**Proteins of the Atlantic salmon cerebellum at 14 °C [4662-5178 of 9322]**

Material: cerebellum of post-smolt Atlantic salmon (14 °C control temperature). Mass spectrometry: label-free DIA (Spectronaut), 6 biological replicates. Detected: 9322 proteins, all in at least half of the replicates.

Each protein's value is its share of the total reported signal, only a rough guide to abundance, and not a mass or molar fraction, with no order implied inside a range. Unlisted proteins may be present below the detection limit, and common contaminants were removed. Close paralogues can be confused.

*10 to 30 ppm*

| Gene name | Name |
| --- | --- |
| aamdc | Mth938 domain-containing protein |
| abcb7 | ATP-binding cassette sub-family B member 7, mitochondrial |
| abhd10 | Mycophenolic acid acyl-glucuronide esterase, mitochondrial |
| acoxl | Acyl-coenzyme A oxidase |
| adam11 | Disintegrin and metalloproteinase domain-containing protein 11 isoform X1 |
| ADK | Adenosine kinase |
| adprh | ADP-ribosylarginine hydrolase |
| aldh3a2 | Aldehyde dehydrogenase |
| antithrombin | Antithrombin |
| AP3S1 | AP-3 complex subunit sigma-1 |
| appl1 | DCC-interacting protein 13-alpha isoform X1 |
| APRIN | Androgen-induced proliferation inhibitor |
| AR6P1 | ADP-ribosylation factor-like protein 6-interacting protein 1 |
| ARCH | Protein archease |
| ARL9 | ADP-ribosylation factor-like protein 9 |
| arpin | Arpin |
| arsa | Arylsulfatase A |
| AS3MT | Arsenite methyltransferase |
| bag5 | BAG family molecular chaperone regulator 5 isoform X1 |
| BCS1 | Mitochondrial chaperone BCS1 |
| bre | BRISC and BRCA1-A complex member 2 |
| bysl | Bystin |
| CA123 | CXXC motif containing zinc binding protein |
| casc4 | Protein CASC4 isoform X1 |
| cdc40 | Pre-mRNA-processing factor 17 |
| cdc73 | Parafibromin |
| cep170 | Centrosomal protein of 170 kDa isoform X1 |
| chmp7 | Charged multivesicular body protein 7 |
| CI078 | C9orf78 |
| col6a2 | Collagen alpha-2(VI) chain |
| csde1 | Cold shock domain-containing protein E1 isoform X1 |
| cssa12h10orf76 | UPF0668 protein C10orf76 homolog |
| cssa28h16orf62 | VPS35 endosomal protein-sorting factor-like |
| cul2 | Cullin-2 isoform X1 |
| cul5 | Cullin-5 |
| CYB5 | Cytochrome b5 |
| DAP1 | Death-associated protein 1 |
| dars2 | Aspartate--tRNA ligase, mitochondrial |
| DBLOH | Direct IAP-binding protein with low pI |
| dbt | Dihydrolipoamide acetyltransferase component of pyruvate dehydrogenase complex |
| DGOD | L-fuconate dehydratase |
| dhcr7 | 7-dehydrocholesterol reductase isoform X1 |
| DHE3 | glutamate dehydrogenase |
| dhx30 | RNA helicase |
| dlgap4 | Disks large-associated protein 4 isoform X1 |
| dnah2 | dynein heavy chain 2, axonemal |
| DTD1 | D-aminoacyl-tRNA deacylase |
| dynlt3 | Dynein light chain Tctex-type 3 isoform X1 |
| ELOC | Elongin-C |
| ensa | Alpha-endosulfine |
| EPD | Ependymin |
| exog | Nuclease EXOG, mitochondrial |
| exosc3 | Ribosomal RNA-processing protein 40 |
| exosc8 | Exosome complex component RRP43 |
| F108B | Abhydrolase domain-containing protein FAM108B1 |
| F13A | Coagulation factor XIII A chain |
| fxyd9b | FXYD domain-containing ion transport regulator |
| gart | Trifunctional purine biosynthetic protein adenosine-3 |
| gpc2 | Glypican-2 isoform X1 |
| gstt2b | glutathione transferase |
| hgd | Homogentisate 1,2-dioxygenase |
| idi1 | isopentenyl-diphosphate Delta-isomerase |
| ints9 | Integrator complex subunit 9 |
| kif3a | Kinesin-like protein |
| klhdc4 | Kelch domain-containing protein 4 |
| kpna4 | Importin subunit alpha |
| lars2 | leucine--tRNA ligase |
| LOC100194632 | Endothelial differentiation-related factor 1-1 |
| LOC100194676 | Set1/Ash2 histone methyltransferase complex subunit ASH2 isoform X1 |
| LOC100195223 | RNA 3'-terminal-phosphate cyclase (ATP) |
| LOC100195238 | RNA-binding protein 7 isoform X1 |
| LOC100196527 | SH2 domain-containing adapter protein D |
| LOC100196824 | Inositol 1,4,5-trisphosphate receptor |
| LOC100380641 | HECT-type E3 ubiquitin transferase |
| LOC100380658 | calcium/calmodulin-dependent protein kinase |
| LOC100380685 | Ectonucleotide pyrophosphatase/phosphodiesterase family member 2 isoform X1 |
| LOC100380759 | threonine--tRNA ligase |
| LOC100380760 | Band 4.1-like protein 2 isoform X1 |
| LOC100380866 | Histone-lysine N-trimethyltransferase SMYD5 |
| LOC100380870 | Superkiller viralicidic activity 2-like 2 |
| LOC106560349 | Cadherin-2-like |
| LOC106560362 | Stress-activated protein kinase JNK |
| LOC106560654 | 14 kDa phosphohistidine phosphatase |
| LOC106560658 | protein kinase C |
| LOC106560681 | Transcription initiation factor TFIID subunit 6-like |
| LOC106560791 | Leucine-rich repeat and immunoglobulin-like domain-containing nogo receptor-interacting protein 1 |
| LOC106560827 | Ran-binding protein 10-like isoform X1 |
| LOC106560894 | Peptide deformylase |
| LOC106560907 | YTH domain-containing family protein |
| LOC106561002 | Mixed lineage kinase domain-like protein |
| LOC106561204 | Semaphorin-3ab-like isoform X1 |
| LOC106561602 | BLOC-1-related complex subunit 5 |
| LOC106561606 | Cytoskeleton-associated protein 5-like isoform X1 |
| LOC106561645 | Dynamin-1-like protein isoform X1 |
| LOC106561658 | Probable 2-oxoglutarate dehydrogenase E1 component DHKTD1, mitochondrial |
| LOC106561691 | Coiled-coil domain-containing protein 136-like isoform X1 |
| LOC106561827 | Golgi phosphoprotein 3-like |
| LOC106561906 | Retinaldehyde-binding protein 1-like |
| LOC106562100 | Ubiquitin carboxyl-terminal hydrolase 47 |
| LOC106562105 | Eukaryotic translation initiation factor 4 gamma 2-like |
| LOC106562119 | Solute carrier family 25 member 46 |
| LOC106562245 | Carboxypeptidase |
| LOC106562275 | Diphosphomevalonate decarboxylase |
| LOC106562409 | Sorting nexin-1-like isoform X1 |
| LOC106562596 | Rabphilin-3A-like isoform X1 |
| LOC106562750 | Cystathionine beta-synthase |
| LOC106562994 | seizure 6-like protein |
| LOC106563154 | tRNA pseudouridine synthase A, mitochondrial-like isoform X1 |
| LOC106563167 | CAAX prenyl protease |
| LOC106563179 |  |
| LOC106563238 | Glutamate receptor |
| LOC106563702 | RNA-binding protein 4-like |
| LOC106563727 | Pre-mRNA-splicing factor RBM22 |
| LOC106563741 | calcium/calmodulin-dependent protein kinase |
| LOC106563781 | Protein furry homolog |
| LOC106563905 | Cell adhesion molecule 2-like |
| LOC106563994 | Protein kinase C beta type-like |
| LOC106564013 | Eukaryotic translation initiation factor 3 subunit B |
| LOC106564209 | Dynamin-1-like |
| LOC106564234 | Mitochondrial dicarboxylate carrier-like |
| LOC106564250 | Coiled-coil and C2 domain-containing protein 1A-like |
| LOC106564301 | Tuberin-like |
| LOC106564496 | Cysteine protease |
| LOC106564891 | Prenylcysteine oxidase-like |
| LOC106565161 | Inter-alpha-trypsin inhibitor heavy chain H3-like isoform X1 |
| LOC106565324 | Guanine nucleotide exchange factor VAV2-like isoform X1 |
| LOC106565469 | Extended synaptotagmin-1-like |
| LOC106565588 | Exportin-2 |
| LOC106565702 | Nuclear pore complex protein Nup214-like isoform X1 |
| LOC106565912 | Astrotactin-2-like |
| LOC106565962 | Forkhead box protein J3-like |
| LOC106565984 | Voltage-dependent calcium channel subunit alpha-2/delta-2-like |
| LOC106566112 | Vesicular inhibitory amino acid transporter |
| LOC106566236 | Transporter |
| LOC106566308 | Transcription elongation factor |
| LOC106566422 | Transmembrane 9 superfamily member |
| LOC106566514 | Ankyrin-1-like isoform X1 |
| LOC106566713 | Glycerol-3-phosphate dehydrogenase |
| LOC106566878 | Cyclin-dependent kinase 11B-like isoform X1 |
| LOC106566938 | Choline/ethanolaminephosphotransferase 1-like |
| LOC106566956 | Ribosomal RNA-processing protein 4 |
| LOC106567116 | Phospholipid-transporting ATPase |
| LOC106567149 | 78 kDa glucose-regulated protein |
| LOC106567167 | Transcription factor CP2-like isoform X1 |
| LOC106567220 | YTH domain-containing family protein |
| LOC106567242 | WD repeat-containing protein 13-like |
| LOC106567384 | N-acetylaspartylglutamate synthase |
| LOC106567395 | Beta-glucuronidase-like |
| LOC106567418 | Teneurin-2-like isoform X1 |
| LOC106567700 | Phosphatidylinositol 3-kinase regulatory subunit alpha |
| LOC106567848 | Glutamate receptor |
| LOC106567893 | Transcription initiation factor TFIID subunit 9-like isoform X1 |
| LOC106568183 | Netrin receptor UNC5 |
| LOC106568328 | Enolase-phosphatase E1 |
| LOC106568349 | Septin |
| LOC106568437 | E3 ubiquitin-protein ligase UHRF |
| LOC106568444 | GTP:AMP phosphotransferase AK3, mitochondrial |
| LOC106568580 | A-kinase anchor protein 2-like |
| LOC106568667 | Laminin subunit gamma-3-like |
| LOC106568674 | Acetyl-CoA carboxylase kinase |
| LOC106568699 | ATP-dependent zinc metalloprotease YME1L1-like isoform X1 |
| LOC106568852 | Glypican-1-like |
| LOC106568976 | Gelsolin-like |
| LOC106569212 | Cytochrome c oxidase assembly factor 1 homolog |
| LOC106569249 | XK-related protein |
| LOC106569441 | Myosin heavy chain, striated muscle-like isoform X1 |
| LOC106569442 | Zinc-binding protein A33-like |
| LOC106569495 | Cytoplasmic dynein 1 intermediate chain 2-like isoform X1 |
| LOC106569622 | Ran-binding protein 3-like isoform X1 |
| LOC106569631 | Kinesin-like protein |
| LOC106569745 | RING-type E3 ubiquitin transferase |
| LOC106569889 | Biogenesis of lysosome-related organelles complex 1 subunit 7 |
| LOC106570205 | Proline-rich protein PRCC-like isoform X2 |
| LOC106570265 | Ras-related protein Rab-39B-like |
| LOC106570309 | Glucocorticoid-induced transcript 1 protein-like isoform X1 |
| LOC106570363 | Enhancer of filamentation 1-like |
| LOC106570400 | CUB and sushi domain-containing protein 3-like isoform X1 |
| LOC106570403 | 60S acidic ribosomal protein P1 |
| LOC106570406 | Cilia- and flagella-associated protein 20 isoform X1 |
| LOC106570487 | Regulation of nuclear pre-mRNA domain-containing protein 1A-like |
| LOC106570498 | Tubulointerstitial nephritis antigen-like |
| LOC106570580 | Hyccin-like isoform X1 |
| LOC106570596 | SLIT-ROBO Rho GTPase-activating protein 3-like isoform X2 |
| LOC106570689 | MARCKS-related protein-like |
| LOC106570911 | Serum albumin 2-like |
| LOC106571078 | Myotubularin-related protein 9-like |
| LOC106571088 | Protein farnesyltransferase subunit beta |
| LOC106571168 | Reticulon-4-interacting protein 1 homolog, mitochondrial-like |
| LOC106571274 | Unconventional myosin-VI |
| LOC106571506 | Protein phosphatase 1A-like |
| LOC106571585 | non-specific serine/threonine protein kinase |
| LOC106571626 | Disks large-associated protein 2-like isoform X1 |
| LOC106571870 | Rabenosyn-5-like |
| LOC106571945 | Voltage-dependent L-type calcium channel subunit beta-3-like isoform X1 |
| LOC106572023 | von Willebrand factor A domain-containing protein 1-like |
| LOC106572151 | Large neutral amino acids transporter small subunit 1-like |
| LOC106572210 | Rab3 GTPase-activating protein non-catalytic subunit-like isoform X1 |
| LOC106572381 | Testis-specific Y-encoded-like protein 1 isoform X1 |
| LOC106572880 | Tumor protein D54-like isoform X1 |
| LOC106572920 | Methyl-CpG-binding protein 2-like isoform X1 |
| LOC106573141 | Eukaryotic translation initiation factor 4 gamma 2-like |
| LOC106573307 | Early endosome antigen 1-like isoform X1 |
| LOC106573427 | C2 domain-containing protein 5-like isoform X1 |
| LOC106573431 | WAS protein family homolog 1-like |
| LOC106573503 | Tropomyosin alpha-1 chain-like isoform X1 |
| LOC106573649 | Protein NDRG4 isoform X1 |
| LOC106573817 | UV excision repair protein RAD23 |
| LOC106573822 | Zinc finger RNA-binding protein-like isoform X1 |
| LOC106574496 | Amino-terminal enhancer of split-like isoform X2 |
| LOC106574726 | CD48 antigen-like |
| LOC106574765 | Kinesin heavy chain isoform 5C-like |
| LOC106574835 | Uncharacterized protein LOC106574835 |
| LOC106575249 | Cytoplasmic protein |
| LOC106575986 | Kinesin-like protein KIF21A isoform X1 |
| LOC106576082 | protein-tyrosine-phosphatase |
| LOC106576110 | Neural Wiskott-Aldrich syndrome protein-like isoform X1 |
| LOC106576236 | Myotubularin-related protein 5-like isoform X1 |
| LOC106576572 | Voltage-dependent calcium channel subunit alpha-2/delta-1-like |
| LOC106576716 | Monoacylglycerol lipase ABHD12-like isoform X1 |
| LOC106576747 | Echinoderm microtubule-associated protein-like 4 isoform X1 |
| LOC106576776 | inositol-polyphosphate 5-phosphatase |
| LOC106576824 | SEC23-interacting protein-like isoform X1 |
| LOC106577074 | Regulating synaptic membrane exocytosis protein 1-like |
| LOC106577229 | Catechol O-methyltransferase domain-containing protein 1-like |
| LOC106577478 | Mitochondrial import receptor subunit TOM40 homolog |
| LOC106577523 | Metastasis-associated protein MTA2-like isoform X1 |
| LOC106577570 | Regulator of G-protein signaling 12-like |
| LOC106577623 | protein-tyrosine-phosphatase |
| LOC106577720 | Sulfotransferase |
| LOC106577853 | Rho guanine nucleotide exchange factor 11-like isoform X1 |
| LOC106577937 | Solute carrier family 12 member 6-like isoform X1 |
| LOC106578137 | 4F2 cell-surface antigen heavy chain-like isoform X1 |
| LOC106578491 | Calponin |
| LOC106578546 | Ras-related protein Rab-18 |
| LOC106578560 | Kinesin-like protein |
| LOC106579201 | Pentraxin family member |
| LOC106579341 | SRC kinase signaling inhibitor 1-like isoform X1 |
| LOC106579513 | Cyclin-dependent kinase 8 |
| LOC106579667 | Microtubule-associated protein |
| LOC106579759 | Glycogenin-1-like |
| LOC106579886 | U5 small nuclear ribonucleoprotein 200 kDa helicase |
| LOC106579923 | Ectonucleoside triphosphate diphosphohydrolase 3-like |
| LOC106580094 | Heterogeneous nuclear ribonucleoprotein K |
| LOC106580341 | Ankyrin-1-like isoform X1 |
| LOC106580350 | Selenoprotein M-like |
| LOC106580411 | Phosphatidylinositol 4-phosphate 5-kinase type-1 beta-like |
| LOC106580679 | Lamin-A-like |
| LOC106580693 | Regulator of G-protein signaling 7-binding protein A-like |
| LOC106580794 | Rap1 GTPase-activating protein 2-like isoform X2 |
| LOC106580921 | Alpha-2-macroglobulin-like |
| LOC106581047 | Lissencephaly-1 homolog |
| LOC106581197 | Transcription elongation factor spt6 |
| LOC106581252 | CUE domain-containing protein 1-like isoform X1 |
| LOC106581656 | Uncharacterized protein isoform X1 |
| LOC106582115 | Nectin-4-like |
| LOC106582260 | DnaJ homolog subfamily C member 10 |
| LOC106582678 | Vesicular inhibitory amino acid transporter-like |
| LOC106582818 | Protein argonaute-1 isoform X1 |
| LOC106582837 | Dolichyl-diphosphooligosaccharide--protein glycosyltransferase subunit 2 |
| LOC106583331 | Engulfment and cell motility protein 2 isoform X1 |
| LOC106583505 | Contactin-2-like |
| LOC106583527 | Uncharacterized protein LOC106583527 |
| LOC106583531 | Calcium/calmodulin-dependent protein kinase type 1-like isoform X1 |
| LOC106583929 | C-Jun-amino-terminal kinase-interacting protein 3-like isoform X1 |
| LOC106584131 | GTP-binding protein REM 2-like isoform X1 |
| LOC106584134 | Leucine-rich repeat-containing protein 16B-like isoform X1 |
| LOC106584278 | Peroxiredoxin-6 |
| LOC106584321 | Oxysterol-binding protein |
| LOC106584340 | Leucine-rich repeat-containing protein 7-like isoform X1 |
| LOC106584398 | Secretory carrier-associated membrane protein |
| LOC106584550 | Alpha-aminoadipic semialdehyde synthase, mitochondrial-like |
| LOC106584593 | protein-tyrosine-phosphatase |
| LOC106584631 | Phosphatidylinositol 4-phosphate 3-kinase C2 domain-containing subunit alpha-like |
| LOC106585059 | Clathrin heavy chain |
| LOC106585241 | Nitric oxide synthase, brain |
| LOC106585386 | 28S ribosomal protein S30, mitochondrial-like |
| LOC106585677 | Small G protein signaling modulator 1-like isoform X1 |
| LOC106586278 | NADH dehydrogenase [ubiquinone] 1 alpha subcomplex subunit 10, mitochondrial |
| LOC106586343 | Phosphoinositide phospholipase C |
| LOC106586417 | Protein disulfide-isomerase A5-like |
| LOC106586424 | Translin |
| LOC106586440 | GDP-fucose protein O-fucosyltransferase 2 |
| LOC106586488 | GDP-Man:Man(3)GlcNAc(2)-PP-Dol alpha-1,2-mannosyltransferase |
| LOC106586530 | E3 SUMO-protein ligase RanBP2-like isoform X1 |
| LOC106587189 | BolA-like protein 3 |
| LOC106587284 | Thymidine kinase 2, mitochondrial-like isoform X1 |
| LOC106587291 | Phosphorylase b kinase regulatory subunit |
| LOC106587292 | T-cell immunomodulatory protein-like |
| LOC106587553 | Tyrosine-protein kinase |
| LOC106587690 | Vacuolar protein sorting-associated protein 33B isoform X1 |
| LOC106587908 | ADP-ribosylation factor GTPase-activating protein 2-like |
| LOC106588213 | Chloride intracellular channel protein 1-like |
| LOC106588341 | Ubiquitin carboxyl-terminal hydrolase |
| LOC106588424 | phosphopyruvate hydratase |
| LOC106588554 | Death-associated protein kinase 2-like |
| LOC106588782 | Arsenite methyltransferase |
| LOC106588800 | Hyccin-like isoform X1 |
| LOC106588814 | Phosphoprotein associated with glycosphingolipid-enriched microdomains 1-like |
| LOC106589039 | Protein 4.1-like isoform X1 |
| LOC106589159 | CUB and sushi domain-containing protein 2-like |
| LOC106589263 | PH and SEC7 domain-containing protein 1-like isoform X1 |
| LOC106589384 | Pantothenate kinase 3-like isoform X1 |
| LOC106589411 | Protein kinase C |
| LOC106589447 | Nucleoside diphosphate kinase |
| LOC106589492 | Growth arrest-specific protein 7-like isoform X1 |
| LOC106590118 | Ubiquitin-like modifier-activating enzyme 5 |
| LOC106590191 | Serine/threonine-protein kinase PRP4 homolog |
| LOC106590292 | Leukocyte elastase inhibitor-like |
| LOC106590365 | Xaa-Pro aminopeptidase 1-like |
| LOC106590380 | GTP-binding protein Rheb-like isoform X1 |
| LOC106590406 | alanine transaminase |
| LOC106590560 | Protein disulfide-isomerase A4 |
| LOC106590894 | Tumor protein D52-like |
| LOC106590999 | Oxysterol-binding protein |
| LOC106591141 | EH domain-binding protein 1-like |
| LOC106591157 | Protein kinase C epsilon type-like |
| LOC106591350 | Lysophosphatidylcholine acyltransferase 1-like |
| LOC106591638 | Mitochondrial import receptor subunit TOM70-like |
| LOC106591792 | 14 kDa phosphohistidine phosphatase |
| LOC106591988 | Kinesin-associated protein 3-like isoform X1 |
| LOC106592053 | Venom factor-like |
| LOC106592186 | Protein unc-13 homolog C-like |
| LOC106592264 | Lysophosphatidylcholine acyltransferase 1-like |
| LOC106592297 | G protein-coupled receptor kinase |
| LOC106592315 | Caskin-1-like |
| LOC106592465 | CLIP-associating protein 2-like |
| LOC106592481 | Sister chromatid cohesion protein PDS5 homolog A-like |
| LOC106593210 | RNA demethylase ALKBH5 |
| LOC106593268 | Protein flightless-1 homolog |
| LOC106593566 | Tripartite motif-containing protein 16-like |
| LOC106593712 | OX-2 membrane glycoprotein-like |
| LOC106593832 | protocadherin-17-like |
| LOC106593892 | Caskin-1-like |
| LOC106594457 | Sister chromatid cohesion protein PDS5 homolog A-like |
| LOC106594815 | Huntingtin-like |
| LOC106595057 | Protein furry homolog |
| LOC106595143 | UTP--glucose-1-phosphate uridylyltransferase |
| LOC106595368 | UPF0585 protein C16orf13 homolog A-like |
| LOC106596078 | Transmembrane protein C15orf27 homolog |
| LOC106596289 | 40S ribosomal protein S8 |
| LOC106596360 | Transcription factor BTF3 |
| LOC106597151 | Inositol-tetrakisphosphate 1-kinase-like |
| LOC106599159 | Epidermal retinol dehydrogenase 2-like isoform X2 |
| LOC106599451 | Brefeldin A-inhibited guanine nucleotide-exchange protein 1-like isoform X1 |
| LOC106599664 | Laminin subunit alpha-3-like isoform X1 |
| LOC106600051 | CUGBP Elav-like family member 5 isoform X1 |
| LOC106600386 | Coatomer subunit alpha |
| LOC106600432 | Rho-associated protein kinase |
| LOC106600564 | 5'-AMP-activated protein kinase subunit beta-2-like |
| LOC106600892 | Adenylosuccinate lyase |
| LOC106601004 | Zinc finger protein 839 isoform X1 |
| LOC106601280 | Cdc42-interacting protein 4 homolog isoform X1 |
| LOC106601531 | Liprin-alpha-3-like |
| LOC106602024 | Sorting nexin |
| LOC106602055 | Carboxypeptidase |
| LOC106602125 | Proteasome-associated protein ECM29 homolog |
| LOC106602525 | Eukaryotic translation initiation factor 2 subunit 1 |
| LOC106602555 | ceramidase |
| LOC106602658 | Tyrosine-protein phosphatase non-receptor type 9-like |
| LOC106602664 | NAD(P)(+)--arginine ADP-ribosyltransferase |
| LOC106602691 | Double C2-like domain-containing protein beta |
| LOC106602758 | Leucine-rich repeat transmembrane neuronal protein 1-like |
| LOC106602766 | Mannosyl-oligosaccharide glucosidase |
| LOC106603011 | EMILIN-1-like isoform X1 |
| LOC106603100 | Disks large homolog 4-like isoform X1 |
| LOC106603153 | Sodium/calcium exchanger 1-like |
| LOC106603156 | Protein phosphatase 1 regulatory subunit 14B-like |
| LOC106603195 | XK-related protein |
| LOC106603510 | Cytospin-B-like isoform X1 |
| LOC106603662 | Opioid-binding protein/cell adhesion molecule-like isoform X1 |
| LOC106603664 | Dystrobrevin |
| LOC106603975 | Beta-glucuronidase-like |
| LOC106604040 | Cell adhesion molecule 2-like |
| LOC106604201 | Vesicular integral-membrane protein VIP36-like isoform X1 |
| LOC106604213 | Pre-mRNA-splicing factor SLU7 |
| LOC106604216 | Glutamate receptor |
| LOC106604249 | Caltractin-like |
| LOC106604683 | Uncharacterized protein si:ch211-175m2.5 |
| LOC106604901 | Ras-related protein Rab-33A-like |
| LOC106604989 | AT-rich interactive domain-containing protein 1A-like |
| LOC106605341 | Chondroitin sulfate proteoglycan 5-like isoform X1 |
| LOC106605394 | Guanine nucleotide-binding protein-like 1 |
| LOC106605435 | Nucleoside diphosphate-linked moiety X motif 17 |
| LOC106605483 | Uncharacterized protein si:dkey-122a22.2 isoform X1 |
| LOC106606088 | Trichohyalin-like isoform X1 |
| LOC106606105 | Transmembrane protein 245-like |
| LOC106606432 | Metalloproteinase inhibitor 2-like |
| LOC106606463 | F-box/WD repeat-containing protein 9-like |
| LOC106606498 | DnaJ homolog subfamily A member 3, mitochondrial-like isoform X1 |
| LOC106606570 | Mitochondrial Rho GTPase |
| LOC106606807 | Protein phosphatase 1 regulatory subunit 29-like |
| LOC106606856 | Anion exchange protein |
| LOC106606941 | Protein SCO1 homolog, mitochondrial-like isoform X1 |
| LOC106607513 | Sterile alpha motif domain-containing protein 14-like isoform X1 |
| LOC106607799 | Cation-independent mannose-6-phosphate receptor-like |
| LOC106607890 | non-specific serine/threonine protein kinase |
| LOC106608002 | Utrophin-like isoform X1 |
| LOC106608030 | Golgi resident protein GCP60-like isoform X1 |
| LOC106608218 | RNA-binding protein 25-like |
| LOC106608247 | non-specific serine/threonine protein kinase |
| LOC106608398 | Eukaryotic translation initiation factor 4E type 2-like |
| LOC106608446 | Protein canopy homolog 3-like |
| LOC106608764 | DnaJ homolog subfamily C member 3-like |
| LOC106608863 | Fatty-acid amide hydrolase 2-A-like |
| LOC106608931 | Arrestin red cell isoform 1-like |
| LOC106609014 | Vang-like protein |
| LOC106609203 | Metabotropic glutamate receptor 8-like isoform X1 |
| LOC106609297 | Coiled-coil domain-containing protein 136-like isoform X1 |
| LOC106609339 | Zinc finger CCCH domain-containing protein 7B-like |
| LOC106609358 | Cold shock domain-containing protein C2-like |
| LOC106609365 | Serine/threonine-protein phosphatase 6 regulatory subunit 2-like isoform X1 |
| LOC106609762 | Plexin-A4-like |
| LOC106610186 | Lipopolysaccharide-responsive and beige-like anchor protein |
| LOC106610271 | Fatty acid synthase |
| LOC106610807 | Hydroxymethylglutaryl-CoA lyase, mitochondrial |
| LOC106611178 | Protein FAM177A1-like |
| LOC106611629 | Signal recognition particle subunit SRP72 |
| LOC106611641 | Choline transporter-like protein 1 isoform X1 |
| LOC106611766 | Sorting nexin-12-like isoform X1 |
| LOC106611851 | Protocadherin gamma-C5-like isoform X1 |
| LOC106611936 | C-terminal-binding protein 1-like isoform X1 |
| LOC106611977 | Casein kinase I isoform alpha-like isoform X1 |
| LOC106612148 | Clathrin interactor 1-like isoform X1 |
| LOC106612181 | Glutamate receptor |
| LOC106612374 | Ras-related protein Rab-4 |
| LOC106612584 | E3 ubiquitin-protein ligase |
| LOC106612623 | AarF domain-containing protein kinase 4-like |
| LOC106612815 | Ras-related protein Rab-23-like |
| LOC106613116 | Cell division cycle and apoptosis regulator protein 1-like isoform X1 |
| LOC106613122 | Secretogranin-2-like |
| LOC106613124 | WD repeat and FYVE domain-containing protein 1-like |
| LOC106613368 | Alpha-soluble NSF attachment protein |
| LOC106613578 | ELAV-like protein |
| LOC106613668 | BOS complex subunit NCLN |
| LOC106613672 | Coatomer subunit epsilon |
| LOC106613829 | Vesicle-trafficking protein SEC22b-B isoform X1 |
| LPP1 | Lipid phosphate phosphohydrolase 1 |
| lrch1 | Leucine-rich repeat and calponin homology domain-containing protein 1 isoform X1 |
| lypa2 | palmitoyl-protein hydrolase |
| M6PBP | Perilipin |
| mboat7 | Lysophospholipid acyltransferase 7 isoform X1 |
| MKK6 | mitogen-activated protein kinase kinase |
| mllt4 | Afadin isoform X2 |
| MOL1A | Mps one binder kinase activator-like 1A |
| mrps11 | 28S ribosomal protein S11, mitochondrial isoform X1 |
| mrps25 | 28S ribosomal protein S25, mitochondrial |
| mrps27 | 28S ribosomal protein S27, mitochondrial |
| mt-co1 | Cytochrome c oxidase subunit 1 |
| MT-ND4 | NADH-ubiquinone oxidoreductase chain 4 |
| MTMR6 | phosphatidylinositol-3-phosphatase |
| ndufaf5 | NADH dehydrogenase [ubiquinone] 1 alpha subcomplex assembly factor 5 |
| NHERF | Na(+)/H(+) exchange regulatory cofactor NHE-RF |
| NMNA1 | Nicotinamide-nucleotide adenylyltransferase |
| ntrk2 | Tyrosine-protein kinase receptor |
| pan3 | PAN2-PAN3 deadenylation complex subunit PAN3 |
| pcyox1l | Prenylcysteine oxidase-like isoform X1 |
| PDC10 | Programmed cell death protein 10 |
| pepe | Alpha-aspartyl dipeptidase isoform X1 |
| pk | Pyruvate kinase |
| PLOD3 | procollagen-lysine 5-dioxygenase |
| pofut1 | GDP-fucose protein O-fucosyltransferase 1 |
| poglut1 | Protein O-glucosyltransferase 1 |
| ppp6r2 | Serine/threonine-protein phosphatase 6 regulatory subunit 2 isoform X1 |
| ppwd1 | Peptidylprolyl isomerase domain and WD repeat-containing protein 1 |
| prl | Prolactin |
| ptprn | Receptor-type tyrosine-protein phosphatase-like N isoform X1 |
| pycrl | Pyrroline-5-carboxylate reductase |
| ranbp9 | Ran-binding protein 9 isoform X1 |
| RAP2C | small monomeric GTPase |
| rfc3 | Replication factor C subunit 3 isoform X1 |
| RFC4 | Replication factor C subunit 4 |
| RHOB | Rho-related GTP-binding protein RhoB |
| ric8b | Synembryn |
| rims4 | Regulating synaptic membrane exocytosis protein 4 isoform X1 |
| RIR1 | Ribonucleoside-diphosphate reductase |
| RM41 | 39S ribosomal protein L41, mitochondrial |
| rpb4 | DNA-directed RNA polymerase subunit |
| rpl18a | Large ribosomal subunit protein eL20 |
| rpl19 | Ribosomal protein L19 |
| rpl27a | 60S ribosomal protein L27a |
| rps7 | Small ribosomal subunit protein eS7 |
| rwdd4 | RWD domain-containing protein 4 isoform X1 |
| S10A5 | Protein S100-A5-like |
| s10ag | Protein S100-A16-like |
| saal1 | Protein SAAL1 isoform X1 |
| SAMC | S-adenosylmethionine mitochondrial carrier protein |
| SDF2L | Stromal cell-derived factor 2-like protein 1 |
| sepw1 | Selenoprotein W |
| serb | phosphoserine phosphatase |
| slc25a21 | Mitochondrial 2-oxodicarboxylate carrier |
| slk | non-specific serine/threonine protein kinase |
| SNAA | Alpha-soluble NSF attachment protein |
| snta1 | Alpha-1-syntrophin |
| snx7 | Sorting nexin-7 isoform X1 |
| SPCS1 | Signal peptidase complex subunit 1 |
| spg21 | Maspardin |
| srp68 | Signal recognition particle subunit SRP68 |
| stard4 | StAR-related lipid transfer protein 4 |
| strn4 | Striatin-4 |
| stx16 | Syntaxin-16 isoform X1 |
| stxbp3 | Syntaxin-binding protein 3 |
| suox | sulfite oxidase |
| tldc1 | TLD domain-containing protein 1 |
| trappc11 | Trafficking protein particle complex subunit 11 |
| trim36 | RING-type E3 ubiquitin transferase |
| UBE2H | Ubiquitin-conjugating enzyme E2 H |
| usp16 | Ubiquitin carboxyl-terminal hydrolase |
| VP26A | Vacuolar protein sorting-associated protein 26A |
| VPS28 | Vacuolar protein sorting-associated protein 28 homolog |
| vps41 | Vacuolar protein sorting-associated protein 41 homolog |
| WDR57 | U5 small nuclear ribonucleoprotein 40 kDa protein-like |
| wdr7 | WD repeat-containing protein 7 |
| YH09 | YHR209W |
| ypel5 | Protein yippee-like |
| zcchc17 | Nucleolar protein of 40 kDa |
| ZN313 | E3 ubiquitin-protein ligase RNF114 |
| zn576 | Zinc finger protein 576 isoform X1 |